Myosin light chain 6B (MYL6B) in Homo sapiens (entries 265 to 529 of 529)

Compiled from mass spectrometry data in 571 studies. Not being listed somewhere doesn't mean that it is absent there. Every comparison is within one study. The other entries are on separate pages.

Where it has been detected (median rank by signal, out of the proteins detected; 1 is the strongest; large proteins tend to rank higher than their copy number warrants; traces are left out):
• perirhinal cortex | #2800 of 4900 (1 study)
• monocyte-derived mature dendritic cells | #2500 of 3900 (1 study)
• iPSC-derived cardiomyocytes | #3200 of 6400 (4 studies, 2500 to 4300)
• transplanted colon organoids | #3400 of 6700 (1 study)
• mesenchymal stem cells | #3400 of 6900 (2 studies, 2800 to 4100)
• SK-MEL-239 cells | #2800 of 4700 (1 study)
• granulosa cells | #3100 of 5700 (1 study)
• colon goblet cells | #3400 of 6800 (1 study)
• BT40 cells | #2800 of 4600 (1 study)
• RH36 cells | #2700 of 4300 (1 study)
• SNU-C5 cells (Homo sapiens with Escherichia coli) | #4000 of 9100 (1 study)
• HT-1080 cells | #3500 of 6900 (2 studies, 3400 to 3600)
• HCT116 cells | #3800 of 8100 (6 studies, 2600 to 7500)
• umbilical vein endothelial cells | #3200 of 5900 (3 studies, 96 to 3500)
• hTERT RPE-1 cells | #3700 of 7800 (2 studies, 3600 to 3800)
• iPSC-derived cardiomyocyte differentiation culture | #2800 of 4400 (1 study)
• kidney tubular epithelial cells | #4100 of 9200 (1 study)
• mature monocyte-derived dendritic cells (Homo sapiens with human herpesvirus 1) | #2600 of 3800 (1 study)
• oral squamous cell carcinoma | #2900 of 4600 (1 study)
• HPAC cells | #3300 of 6100 (1 study)
• SEM cells | #3800 of 8100 (1 study)
• 22Rv1 cells | #3200 of 5600 (4 studies, 860 to 5000)
• SNU-C5 cells | #3800 of 8000 (1 study)
• luminal progenitor cells | #3300 of 5800 (1 study)
• monocyte-derived mature dendritic cells (Homo sapiens with Human alphaherpesvirus 1) | #2700 of 3900 (1 study)
• BLM cells | #3800 of 7700 (1 study)
• NCI-H1975 cells | #3900 of 7900 (1 study)
• cultured cancer cells | #4000 of 8300 (1 study)
• neural stem cells | #4000 of 8400 (2 studies, 3300 to 4600)
• THP-1 cells | #3500 of 6400 (1 study)
• brain organoids (Homo sapiens with Oropouche virus) | #3200 of 5200 (1 study)
• tumor | #3500 of 6200 (1 study)
• SK-MEL-2 cells | #3600 of 6600 (1 study)
• bone marrow mesenchymal stem cells | #3700 of 7100 (1 study)
• Ramos cells | #3600 of 6700 (2 studies, 3000 to 4200)
• iPSC-derived astrocytes | #3600 of 6800 (3 studies, 2300 to 4400)
• dentate gyrus | #3100 of 4900 (1 study)
• 143B cells | #3000 of 4500 (1 study)
• BE(2)-C cells | #3800 of 7400 (1 study)
• HEK293T cells (Homo sapiens with Severe acute respiratory syndrome coronavirus 2) | #3200 of 5200 (1 study)
• JHOC-5 cells | #3700 of 6900 (2 studies, 2200 to 5200)
• white matter | #3800 of 6900 (1 study)
• dental pulp stem cells | #3000 of 4400 (1 study)
• NCI-H660 cells | #4400 of 9500 (1 study)
• prostate cancer organoids | #3800 of 7100 (1 study)
• colon cancer cells | #3600 of 6100 (1 study)
• JeKo-1 cells | #3400 of 5500 (1 study)
• blood outgrowth endothelial cells | #4200 of 8300 (1 study)
• HEK293 Flp-In cells | #4200 of 8400 (1 study)
• pelvis | #3400 of 5400 (1 study)
• COR-L24 cells | #4300 of 8500 (1 study)
• HMC3 cells | #4200 of 8200 (1 study)
• Huh7 cells (Homo sapiens with MERS coronavirus) | #3900 of 6900 (1 study)
• iPSC-derived midbrain progenitor cells | #3800 of 6700 (1 study)
• THP-1 macrophages | #3500 of 5600 (4 studies, 2300 to 3900)
• vertebra bone marrow | #3500 of 5400 (1 study)
• fibroblasts (Homo sapiens with Human betaherpesvirus 5) | #4000 of 6900 (1 study)
• liver endothelial cells | #4400 of 8400 (1 study)
• aortic endothelial cells | #4500 of 8600 (1 study)
• cardiac endothelial cells | #4400 of 8400 (1 study)
• SU.86.86 cells | #4300 of 7900 (1 study)
• brain endothelial cells | #4500 of 8500 (1 study)
• kidney endothelial cells | #4500 of 8500 (1 study)
• lung endothelial cells | #4600 of 8500 (1 study)
• BT-20 cells | #4500 of 8100 (1 study)
• OVCAR-8 cells | #3900 of 6000 (1 study)
• A549 cells (Homo sapiens with Simian adenovirus Y25 with Severe acute respiratory syndrome coronavirus 2) | #4000 of 6400 (1 study)
• NCI-H1568 cells | #4200 of 7200 (1 study)
• NB4 cells | #3900 of 6000 (1 study)
• HAP1 cells | #4300 of 7400 (4 studies, 2700 to 5500)
• SK-MEL-28 cells | #5300 of 11000 (1 study)
• H460 cells | #4100 of 6500 (1 study)
• hippocampal graft (Homo sapiens with Mus musculus) | #4400 of 7600 (1 study)
• LNCaP cells | #4400 of 7600 (2 studies, 4300 to 4500)
• hESC-derived organoids | #4300 of 7200 (1 study)
• low-grade serous ovarian carcinoma cell lines | #3800 of 5500 (1 study)
• organotypic epidermis | #4200 of 6700 (1 study)
• hepatic stellate cells | #4100 of 6400 (1 study)
• H441 cells | #4500 of 7700 (2 studies, 4200 to 4800)
• myocardium | #4000 of 6000 (1 study)
• GSC456 glioblastoma stem cells | #4300 of 7000 (1 study)
• lung | #4800 of 8800 (3 studies, 20 to 5100)
• DKFZ-BT40 cells | #3900 of 5600 (1 study)
• IMR-90 cells | #4500 of 7500 (1 study)
• A431 cells | #4600 of 8000 (2 studies, 4100 to 5100)
• retinal pigment epithelium | #4400 of 7100 (1 study)
• Huh7 cells (Homo sapiens with SARS coronavirus) | #4200 of 6500 (1 study)
• 1321N1 cells | #5400 of 11000 (1 study)
• Huh7 cells | #4500 of 7500 (8 studies, middle half 3300 to 5200)
• pericytes (Homo sapiens with Severe acute respiratory syndrome coronavirus 2) | #4200 of 6500 (1 study)
• MD55A3 cells | #4600 of 7700 (1 study)
• valve interstitial cells | #4600 of 7600 (1 study)
• Flp-In 293 cells | #4600 of 7700 (1 study)
• LNCaP AI cells | #4300 of 6700 (1 study)
• pericytes (Homo sapiens with Human immunodeficiency virus 1 with Severe acute respiratory syndrome coronavirus 2) | #4300 of 6500 (1 study)
• NALM-6 cells | #4800 of 8100 (1 study)
• SET-2 cells | #4100 of 5900 (1 study)
• KYSE-270 cells | #4900 of 8300 (1 study)
• MDA-MB-468 cells | #5100 of 8800 (2 studies, 4500 to 5800)
• colorectal tumor | #5500 of 10000 (1 study)
• pericytes | #4500 of 6500 (1 study)
• ovarian tumor | #5300 of 8900 (1 study)
• microglia | #4800 of 7200 (1 study)
• T-REx-293 cells | #5400 of 8900 (1 study)
• KM12C cells | #4700 of 6800 (1 study)
• iPSC-derived macrophages | #5500 of 9100 (1 study)
• Huh7 cells (Homo sapiens with Severe acute respiratory syndrome coronavirus 2) | #5200 of 7600 (1 study)
• 293T cells | #5200 of 7600 (1 study)
• 293T cells (Homo sapiens with Severe acute respiratory syndrome coronavirus 2) | #5200 of 7600 (1 study)
• JJN-3 cells | #5600 of 8400 (1 study)
• PSN1 cells | #5700 of 8900 (1 study)
• A549 cells (Homo sapiens with Influenza A virus) | #5700 of 8800 (2 studies, 5500 to 5900)
• NCI-H929 cells | #5700 of 8500 (1 study)
• OPM-2 cells | #5600 of 8100 (1 study)
• trophectoderm-like cells | #5900 of 8600 (1 study)

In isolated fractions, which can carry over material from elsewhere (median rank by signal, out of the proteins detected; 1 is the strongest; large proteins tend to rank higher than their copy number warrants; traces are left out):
• liver, RIPA-insoluble fraction | #5 of 1600 (1 study)
• engineered vascular tissue, soluble extract | #76 of 8100 (1 study)
• engineered vascular tissue, ECM-enriched extract (guanidine) | #94 of 7800 (1 study)
• brain microvascular endothelial cells, extracellular vesicles | #100 of 2900 (1 study)
• Jurkat cells, extracellular vesicles | #140 of 4600 (1 study)
• endometrial tumor, extracellular vesicles | #92 of 900 (1 study)
• skeletal muscle, mitochondria-enriched fraction | #120 of 1100 (1 study)
• NBL-S cells, plasma membrane | #260 of 4800 (1 study)
• myotubes, culture medium | #200 of 2500 (1 study)
• SH-SY5Y cells, extracellular neuromelanin-like granules | #190 of 1900 (1 study)
• NLF cells, plasma membrane | #370 of 4300 (1 study)
• SW480 cells, culture medium | #450 of 5100 (1 study)
• SH-SY5Y cells, plasma membrane | #460 of 4600 (1 study)
• NCCIT cells, membranes | #420 of 3400 (1 study)
• blood plasma, extracellular vesicles | #240 of 930 (1 study)
• iPSC-derived cardiac fibroblast matrix, decellularized extracellular matrix | #710 of 5700 (1 study)
• NGP cells, plasma membrane | #710 of 5500 (1 study)
• neuroblastoma xenograft, plasma membrane | #640 of 4300 (1 study)
• SK-N-AS cells, plasma membrane | #650 of 4400 (1 study)
• fibroblasts, cytosol (Homo sapiens with Murine respirovirus) | #830 of 5900 (1 study)
• fibroblasts, cytosol | #850 of 6100 (1 study)
• IMR-5 cells, plasma membrane | #870 of 4500 (1 study)
• NB-EBC1 cells, plasma membrane | #970 of 5000 (1 study)
• Kelly cells, plasma membrane | #800 of 3400 (1 study)
• fibroblasts, nucleus (Homo sapiens with Murine respirovirus) | #1300 of 6600 (1 study)
• cerebral cortex, synaptoneurosomes | #1100 of 5400 (1 study)
• fibroblasts, nucleus | #1300 of 6600 (1 study)
• SK-N-BE(2)-C cells, plasma membrane | #1300 of 4900 (1 study)
• HBEC34-KT cells, culture medium | #1400 of 5000 (1 study)
• IMR-90 cells, insoluble fraction | #2000 of 7300 (1 study)
• fibroblasts, organelles (Homo sapiens with Murine respirovirus) | #2000 of 6700 (1 study)

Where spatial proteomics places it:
• cytosol | NCI-H2009 cells, HEK293 cells, SGBS preadipocytes, iNeurons, A549 cells

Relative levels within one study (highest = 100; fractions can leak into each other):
• RPMI-7951 cells 100, G-361 cells 67, SK-MEL-3 cells 50, SK-MEL-1 cells 40, down to A375 cells 34
• TT cells 100, COR-L24 cells 68, SU.86.86 cells 56, KYSE-270 cells 35
• SK-N-AS cells 100, Jurkat cells 60, HEK293T cells 36, CAL-33 cells 28
• RPE1 cells 100, U2OS cells 64, HCT116 cells 39, HEK293T cells 35
• SNU-387 cells 100, PH5CH hepatocytes 37, SNU-182 cells 31, HLE cells 27, down to HepG2 cells 3
• SK-MEL-147 cells 100, Jurkat cells 76, NCI-H2030 cells 69, SK-MEL-2 cells 60, down to K562 cells 32
• SW1990 cells 100, Panc 10.05 cells 77, HPAC cells 59, MIA PaCa-2 cells 42, down to AsPC-1 cells 8
• RKO cells 100, HepG2 cells 56, Jurkat cells 46, K562 cells 31, down to MCF7 cells 5
• SNU-387 cells 100, PH5CH-LTm cells 47, PH5CM-LTb1 cells 39, PH5CH cells 36, down to HepG2 cells 3
• CaOV3 cells 100, OVSAHO cells 91, KURAMOCHI cells 89, SK-OV-3 cells 83, down to IGROV1 cells 33
• fractions of HEK293T cells: whole 100, microsomes 76, REEP5-positive ER membrane vesicles 41

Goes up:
• human 22Rv1 prostate cancer cells vs human RWPE-1 benign prostate epithelial cells | 22Rv1 prostate cancer cells vs benign RWPE-1 cells, both in MEM | 2.1-fold (n=3)
• human A375 melanoma cells | vemurafenib (24 h) vs untreated | 2-fold (n=3)
• human A549-ACE2 cells | SARS-CoV-2 infection (24 h) vs uninfected | 1.4-fold (n=2)
• human A673 Ewing sarcoma cells with doxycycline-inducible EWSR1-FLI1 shRNA | doxycycline-induced EWSR1-FLI1 knockdown vs untreated | 1.7-fold (n=3)
• 10-week cortical organoids differentiated from human induced pluripotent stem cells vs human induced pluripotent stem cells (UCLiOO017-A-1 line) | cortical organoids (IDMA medium) vs undifferentiated iPSCs | 1.6-fold (n=3)
• human neural stem cells differentiated in culture for 14 days vs human neural stem cells in culture | 14 days of differentiation (PBS) vs undifferentiated | 1.6-fold (n=3)
• embryoid bodies differentiated from human HS980 embryonic stem cells vs human HS980 embryonic stem cells | embryoid body differentiation vs undifferentiated stem cells | 1.4-fold (n=3)
• human EW-7 Ewing sarcoma cells with doxycycline-inducible EWSR1-FLI1 shRNA | doxycycline-induced EWSR1-FLI1 knockdown vs untreated | 1.5-fold (n=3)
• human HAP1 cells | NUP58 hypomorphic mutant clones vs empty vector control, both early passage | 1.3-fold (n=3)
• human HCCLM3 hepatocellular carcinoma cells | TGFB1 (10 ng/mL, 48 h) vs untreated | 1.6-fold (n=3)
• human HEK293 cells | COX6B1 knockout vs wild type | 1.7-fold (n=3)
• human HEK293 cells | ATP5F1B knockout vs wild type | 1.8-fold (n=3)
• human HEK293 cells | SDHA knockout vs control | 1.5-fold (n=3)
• human HEK293T cells | OX40L overexpression vs wild type | quantified only in OX40L cells (n=4)
• human embryonic stem cell-derived skeletal muscle myotubes (GENEA016 line) differentiated in culture | testosterone, follistatin and myokine cocktail combined vs untreated | 3.4-fold (n=3)
• human embryonic stem cell-derived skeletal muscle myotubes (GENEA016 line) differentiated in culture | follistatin vs untreated | 2.9-fold (n=3)
• human HFFF-TERT fibroblasts, cell-surface glycoprotein enrichment | vaccinia virus infection (18 h) vs mock | 1.7-fold (n=2)
• human Huh7 hepatoma cells | 10 mM FAC with copper vs untreated | 1.6-fold (n=4)
• H9 human embryonic stem cells differentiating into induced neurons by NGN2 induction | day 8 vs day 0 of neuronal differentiation | 1.4-fold (n=2)
• H9 human embryonic stem cells differentiating into induced neurons by NGN2 induction | day 10 vs day 0 of neuronal differentiation | 1.4-fold (n=2)
• H9 human embryonic stem cells differentiating into induced neurons by NGN2 induction | day 12 vs day 0 of neuronal differentiation | 1.3-fold (n=2)
• day-12 induced neurons derived from human H9 embryonic stem cells | ATG12 knockout vs wild type | 1.3-fold (n=4)
• human iPSC-derived cells carrying doxycycline-inducible NGN2, cultured feeder-free | day 7 of neuronal induction vs undifferentiated iPSCs | 1.6-fold (n=3)
• kidney organoids differentiated from human induced pluripotent stem cells | day 34 vs day 22 of differentiation | 1.5-fold (n=3)
• immortalized human KM155C25 skeletal muscle satellite cells | differentiation day 1 (24 h) vs proliferating myoblasts (day -1) | 1.3-fold (n=3)
• immortalized human KM155C25 skeletal muscle satellite cells | differentiation day 2 (48 h) vs proliferating myoblasts (day -1) | 3.4-fold (n=3)
• immortalized human KM155C25 skeletal muscle satellite cells | differentiation day 3 (72 h) vs proliferating myoblasts (day -1) | 8.2-fold (n=3)
• immortalized human KM155C25 skeletal muscle satellite cells | differentiation day 4 (96 h) vs proliferating myoblasts (day -1) | 13-fold (n=3)
• human LNCaP prostate cancer cells vs human RWPE-1 benign prostate epithelial cells | LNCaP prostate cancer cells vs benign RWPE-1 cells, both in MEM | 1.6-fold (n=3)
• human MCF10A cells | TGF-β1 (10 days) vs untreated | 1.4-fold (n=2)
• human MCF-7 breast cancer cells | FGF2 (24 h) vs control | 2.1-fold (n=3)
• human MCF7 breast cancer cells | long-term estrogen-deprived (LTED) vs parental, both serum-starved and unstimulated | 2.3-fold (n=3)
• human MCF7 breast cancer cells | long-term estrogen-deprived (LTED) cells in their own estrogen-free medium vs parental cells in normal medium | 2.3-fold (n=3)
• human MCF7 breast cancer cells | long-term estrogen deprivation vs parental regular medium | 2-fold (n=3)
• human MO3.13 oligodendroglial cell line | PMA (96 h) vs untreated | 16-fold (n=3)
• human MO3.13 oligodendroglial cell line | PMA vs untreated | 5.5-fold (n=3)
• primary human myotubes differentiated in culture from skeletal muscle myoblasts in serum-free medium | IGF1 supplementation vs none, day 3 of differentiation | 3.1-fold (n=4)
• primary human myotubes differentiated in culture from skeletal muscle myoblasts in serum-free medium | IGF1 supplementation vs none, day 5 of differentiation | 4.6-fold (n=4)
• primary human myotubes differentiated in culture from skeletal muscle myoblasts in serum-free medium | IGF1 supplementation vs none, day 7 of differentiation | 2.1-fold (n=4)
• primary human myotubes differentiated in culture from skeletal muscle myoblasts in serum-free medium | IGF1 supplementation vs none, day 8 of differentiation | 2.5-fold (n=4); this study has 4 more such comparisons
• human NCI-H1944 lung adenocarcinoma cells | IFN-γ (48 h) vs no IFN-γ, both with negative control siRNA | 1.3-fold (n=3)
• human PANC-1 pancreatic cancer cells | RMC-7977 (168 h) vs DMSO | 1.7-fold (n=3)
• human PC3 prostate cancer cells vs human RWPE-1 benign prostate epithelial cells | PC3 prostate cancer cells vs benign RWPE-1 cells, both in MEM | 2.4-fold (n=3)
• human RD embryonal rhabdomyosarcoma cells | STAU1 knockdown vs control | 1.6-fold (n=3)
• human SH-SY5Y neuroblastoma cells | differentiation for 10 days vs undifferentiated, wild type | 1.8-fold (n=3)
• formalin-fixed paraffin-embedded soft tissue sarcoma tumours from patients | leiomyosarcoma vs undifferentiated pleomorphic sarcoma | 3.9-fold (n=10)
• human SW620 colorectal cancer cells | oxaliplatin vs untreated, both with OGT knockdown | 4.2-fold (n=3)
• small extracellular vesicles from human triple-negative breast cancer cells | chloroquine vs untreated | 1.5-fold (n=3)

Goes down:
• surgically resected breast tissue from patients with triple-negative breast cancer | triple-negative breast tumor vs matched adjacent non-tumor tissue | 1.9-fold (n=9)
• human neocortex-derived neuroepithelial stem cell cultures | 30 days of differentiation vs undifferentiated stem cells | 3.7-fold (n=3)
• human neocortex-derived neuroepithelial stem cell cultures | 60 days of differentiation vs undifferentiated stem cells | 3.5-fold (n=3)
• human neocortex-derived neuroepithelial stem cell cultures | 90 days of differentiation vs undifferentiated stem cells | 3.2-fold (n=3)
• human neocortex-derived neuroepithelial stem cell cultures | 120 days of differentiation vs undifferentiated stem cells | 4-fold (n=2)
• adipocytes differentiated in culture from stromal vascular fraction cells of human subcutaneous adipose tissue | rosiglitazone vs solvent control | 3.9-fold (n=7)
• human HEK293T cells | MG132 vs DMSO in complete medium | 1.5-fold (n=4)
• human HEK293T cells | MG132 vs DMSO in cysteine-free medium | 1.7-fold (n=4)
• human HFF-1 foreskin fibroblasts | HCMV infection (72 h) vs mock, in wild-type cells | 1.7-fold (n=4)
• human HL-60 acute myeloid leukemia cells | venetoclax-azacitidine resistant subline vs parental | 1.7-fold (n=4)
• human Huh7.5 hepatoma cells transduced with lentivirus | Zika virus infection vs mock, in empty-vector control cells | quantified only in control mock (n=4)
• induced hepatocytes differentiated from human iPSCs in culture vs human induced pluripotent stem cells | induced hepatocytes vs iPSCs, both control | quantified only in iPSC control (n=5)
• human hiPSC-derived Ngn2-induced neurons vs human hiPSCs | Ngn2-induced neurons (18 days) vs hiPSCs | 16-fold (n=2)
• human iPSC-derived cardiomyocytes | day 60 vs day 5 of maturation, cTnC D65A mutant | 3.2-fold (n=3)
• human KOLF2.1J iPSCs differentiated into neurons in culture | day 28 of neuronal differentiation vs undifferentiated iPSCs | 1.6-fold (n=5)
• human Ff-I01 iPSCs differentiated into hepatocyte-like cells in 2D culture | day 7 of differentiation vs day 0 iPSCs | 2.1-fold (n=3)
• human Ff-I01 iPSCs differentiated into hepatocyte-like cells in 2D culture | day 9 of differentiation vs day 0 iPSCs | 1.5-fold (n=3)
• cultured human lung microvascular endothelial cells | TNF (24 h) vs untreated | 2.1-fold (n=3)
• human ReNcell neural stem cells differentiated into neurons | day 18 vs day 0 of neuronal induction, 3D culture | 1.5-fold (n=2)
• human induced pluripotent stem cell-derived retinal pigment epithelium monolayers | 48 h after enzymatic dissociation vs undissociated monolayer | 1.3-fold (n=3)
• human SH-SY5Y neuroblastoma cells | differentiated vs undifferentiated, wild type | 1.6-fold (n=3)
• human UM-Chor1 chordoma cells expressing Cas9 | TBXT-inhibiting DARPin D4 vs control DARPin E3_5, both with IGFBP3 knockout | 1.6-fold (n=3)
• human WaGa Merkel cell carcinoma cells | TA shRNA knockdown vs wild type (10 days) | 1.8-fold (n=3)

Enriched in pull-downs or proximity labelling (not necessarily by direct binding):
• anti-HA pull-downs from human A549 cells expressing HA-tagged viral proteins | HA-SARS-CoV ORF9b pull-down vs control pull-down | 3.1-fold (n=4)
• StcE E447D mucin pull-downs from human Capan-2 pancreatic cancer cell lysate vs human Capan-2 pancreatic cancer cell lysate | StcE E447D pull-down vs unenriched lysate | 580-fold (n=3)
• GFP-Trap pull-downs from human HEK-293 T-REx Flp-In cells | GFP-METTL9 pull-down vs GFP alone | quantified only in GFP-METTL9 (n=3)
• pull-downs from the nuclear fraction of DSP-crosslinked human HEK293-F cells | anti-CCT3 IP vs mock IgG IP, nuclear fraction | quantified only in nucleus CCT3 (n=4)
• anti-FLAG pull-downs from human HEK293T cells expressing dCas9 and a CXCR4-targeting gRNA | MCP-BEL1-VP16x2 pull-down vs unfused MCP pull-down | quantified only in BEL1-VP16x2 (n=4)
• anti-FLAG pull-downs from human HEK293T cells expressing dCas9 and a CXCR4-targeting gRNA | MCP-VP16x2-BEL1 pull-down vs unfused MCP pull-down | quantified only in VP16x2-BEL1 (n=4)
• anti-FLAG pull-downs from human HEK293T cells expressing dCas9 and a CXCR4-targeting gRNA | MCP-VIRF2-ICP4-11-MLLx3 pull-down vs unfused MCP pull-down | quantified only in VIRF2-ICP4-MLLx3 (n=4)
• anti-AAK1 immunoprecipitates from human hTERT RPE1 cells | anti-AAK1 IP from wild-type vs AAK1 knockout cells | 8.5-fold (n=4)
• centrosome-bait immunoprecipitates from iPSC-derived human neurons (day 40) | CDK5RAP2 pull-down vs no-antibody control | quantified only in CDK5RAP2 (n=4)
• StcE E447D mucin pull-downs from human K562 leukemia cell lysate vs human K562 leukemia cell lysate | StcE E447D pull-down vs unenriched lysate | 290-fold (n=3)
• anti-MFN2 immunoprecipitations from human MShef11 embryonic stem cells vs anti-IgG control immunoprecipitations from human MShef11 embryonic stem cells | MFN2 pull-down vs IgG control pull-down, in wild-type cells | 5.9-fold (n=3)
• StcE E447D mucin pull-downs from human OVCAR-3 ovarian cancer cell lysate vs human OVCAR-3 ovarian cancer cell lysate | StcE E447D pull-down vs unenriched lysate | 540-fold (n=3)
• anti-FLAG pull-downs from human RCC4 cells | Flag-VHL pull-down vs control pull-down | 3.2-fold (n=3)
• streptavidin pull-downs of biotinylated proteins from human RKO cells expressing TurboID-TRIM52 vs streptavidin pull-downs of biotinylated proteins from human RKO cells expressing TurboID-EGFP | TurboID-TRIM52 pull-down vs TurboID-EGFP pull-down, both untreated | 2.2-fold (n=3)
• StcE E447D mucin pull-downs from human SK-BR-3 breast cancer cell lysate vs human SK-BR-3 breast cancer cell lysate | StcE E447D pull-down vs unenriched lysate | 48-fold (n=3)
• anti-TBC1D4 immunoprecipitates from human skeletal muscle | anti-TBC1D4 pull-down (basal) vs control IgG | 4.5-fold (n=4)
• anti-TBC1D4 immunoprecipitates from human skeletal muscle | anti-TBC1D4 pull-down (insulin-stimulated) vs control IgG | 3.3-fold (n=4)
• pull-downs from human primary CD4+ T cells differentiated in culture into Th17 cells | anti-phospho-STAT3 (Y705) pull-down vs IgG control pull-down, scrambled siRNA | quantified only in Scrambled pSTAT3 (n=4)

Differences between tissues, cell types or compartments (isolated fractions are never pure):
• Homo sapiens CD4+ T cells | nucleus vs cytosol, resting cells | 2-fold lower (n=3)
• Homo sapiens CD4+ T cells | membrane/organelle fraction vs cytosol, resting cells | 1.6-fold lower (n=3)
• Homo sapiens | foreskin fibroblasts vs HS980 embryonic stem cells | 1.4-fold higher (n=3)
• Homo sapiens foreskin fibroblasts | nuclear vs cytoplasmic fraction, mock-infected | 5.4-fold higher (n=3)
• human HEK293T cells expressing cleavable epitope-tagged REEP5 | microsomes vs cell lysate | 1.4-fold lower (n=3)
• Homo sapiens | HepG2 cells vs PH5CH hepatocytes | 12-fold lower (n=3)
• Homo sapiens | hiPS cells vs HEK293 cells, both carrying inducible KRAB-dCas9 | 1.6-fold higher (n=3)
• Homo sapiens iPSC-derived cortical neurons | neurites vs somata, wild-type ZNF804A | 17-fold higher (n=5)
• extracellular vesicles from conditioned medium of human Jurkat cells | 100,000 g pellet vs 10,000 g pellet | 1.7-fold lower (n=3)
• Homo sapiens | KURAMOCHI vs NIHOVCAR3 cells | 2-fold higher (n=6)
• laser-microdissected formalin-fixed paraffin-embedded lung sections from people with idiopathic pulmonary fibrosis | blood vessels vs alveoli | 4.4-fold higher (n=3)
• Homo sapiens | hSYN1::dTomato+ neurons vs SOX2::EGFP+ progenitors at day 90 | 1.3-fold lower (n=3)
• Homo sapiens skeletal muscle | type II vs type I fibers, before training | 23-fold lower (n=12)
• Homo sapiens skeletal muscle | type II vs type I fibers, before training | 13-fold lower (n=12)
• Homo sapiens skeletal muscle fibers | fast-twitch vs slow-twitch fibers, before training | 51-fold lower (n=5)
• Homo sapiens | type 2 vs type 1 fibres, before training | 15-fold lower (n=5)

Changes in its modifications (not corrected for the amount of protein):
• S16 phosphorylation (P14649): human BL-2 Burkitt lymphoma cells | 30 min anti-IgM stimulation vs unstimulated, both with DMSO solvent | 2.7-fold higher (n=2)
• S18 phosphorylation (P14649): human BL-2 Burkitt lymphoma cells | 30 min anti-IgM stimulation vs unstimulated, both with DMSO solvent | 1.7-fold higher (n=2)